LPG 18:0

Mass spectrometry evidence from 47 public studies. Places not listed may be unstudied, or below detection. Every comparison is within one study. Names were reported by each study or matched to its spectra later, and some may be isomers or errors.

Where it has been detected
* blood plasma (Homo sapiens) [6 studies]
* liver (Mus musculus) [4 studies]
* feces (Homo sapiens) [3 studies]
* feces (Mus musculus) [3 studies]
* cecal contents (Mus musculus) [3 studies]
* blood serum (Mus musculus) [3 studies]
* skeletal muscle (Bos taurus) [2 studies]
* lung (Mus musculus) [2 studies]
* colon contents (Mus musculus) [2 studies]
* right ventricle (Rattus norvegicus) [2 studies]
* MDCK cells (Canis lupus familiaris) [1 study]
* blood serum (Homo sapiens) [1 study]
* blood serum (Homo sapiens with Plasmodium falciparum) [1 study]
* liver (Homo sapiens) [1 study]
* brain organoids (Homo sapiens) [1 study]
* intestinal lumen (Homo sapiens) [1 study]
* stool (Homo sapiens) [1 study]
* fallopian tube epithelial cells (Homo sapiens) [1 study]
* ovarian cancer cells (Homo sapiens) [1 study]
* monocytes (Homo sapiens) [1 study]
* HEK293 cells (Homo sapiens) [1 study]
* iPSC-derived microglia (Homo sapiens) [1 study]
* RCC4 cells (Homo sapiens) [1 study]
* cecal contents (Mus musculus with Clostridioides difficile) [1 study]
* epididymal adipose tissue (Mus musculus) [1 study]
* cerebral cortex (Mus musculus) [1 study]
* blood plasma (Mus musculus) [1 study]
* cultured kidney cells (Mus musculus) [1 study]
* heart (Mus musculus) [1 study]
* Neuro2A cells (Mus musculus) [1 study]
* colon mucosa (Mus musculus) [1 study]
* stomach contents (Mus musculus) [1 study]
* proximal small intestine contents (Mus musculus) [1 study]
* mid small intestine contents (Mus musculus) [1 study]
* distal small intestine contents (Mus musculus) [1 study]
* colon (Mus musculus) [1 study]
* brain (Mus musculus) [1 study]
* bone marrow-derived macrophages (Mus musculus) [1 study]
* cortex (Mus musculus) [1 study]
* infected red blood cells (Plasmodium falciparum with Homo sapiens) [1 study]
* feces (microbial community with Homo sapiens) [1 study]

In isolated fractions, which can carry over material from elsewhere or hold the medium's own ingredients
* heart, mitochondria (Mus musculus) [1 study]
* skeletal muscle, mitochondria (Mus musculus) [1 study]

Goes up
* low-fiber purified diet vs chow, both with anti-PD-1 — serum of female C57BL/6J mice bearing subcutaneous tumors — 3.5-fold (n=8)
* 30 h after C. difficile challenge vs before challenge — cecal content of cefoperazone-treated adult C57BL/6 mice — 2.7-fold (n=7)
* aged (112 weeks) vs young (8 weeks) — cerebral cortex of male C57BL/6J mice — 1.7-fold (n=5)
* high-cellulose purified diet with 8% inulin vs low-fiber purified diet, both with anti-PD-1 — feces of female C57BL/6J mice bearing subcutaneous tumors — 9.1-fold (n=6)
* LPS (5 h) vs vehicle — liver of pregnant mice at gestational day 17 — 1.8-fold (n=7)
* ozone vs air, both on control water — lung tissue of adult male C57BL/6J mice — 1.6-fold (n=8)

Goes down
* during COVID-19 vs before COVID-19 diagnosis — plasma of patients with COVID-19 — 3-fold (n=86)
* LPS plus IFNγ vs untreated — bone marrow-derived macrophages from mice — 3.1-fold (n=4)
* amoxicillin vs vehicle — luminal contents of the cecum of C57BL/6 mice — 6.7-fold (n=6)
* Pla2g10 knockout vs wild type, both on high-fat diet — colon of female mice — 2.1-fold (n=15)
* amoxicillin vs vehicle — luminal contents of the distal small intestine of C57BL/6 mice — 3.9-fold (n=6)
* indolmycin vs untreated, 88 h after drug administration (second cycle, 44 hpi) — P. falciparum 3D7-infected human erythrocyte cultures — 1.9-fold (n=3)
* aged (112 weeks) vs young (8 weeks) — liver of male C57BL/6J mice — 1.9-fold (n=5)
* amoxicillin vs vehicle — luminal contents of the stomach of C57BL/6 mice — 4.2-fold (n=6)